## SMG6 (SMG6 nonsense mediated mRNA decay factor) in Chlorocebus sabaeus

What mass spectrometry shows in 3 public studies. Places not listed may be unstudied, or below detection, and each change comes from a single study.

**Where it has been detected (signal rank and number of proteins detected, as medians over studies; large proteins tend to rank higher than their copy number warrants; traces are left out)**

- Vero E6 cells (Chlorocebus sabaeus with Severe acute respiratory syndrome coronavirus 2)	rank 2300 of 5200 (2 studies, 1300 to 3200)
- Vero E6 cells	rank 2300 of 5100 (2 studies, 1400 to 3200)
- COS-7 cells	rank 4600 of 7900 (1 study)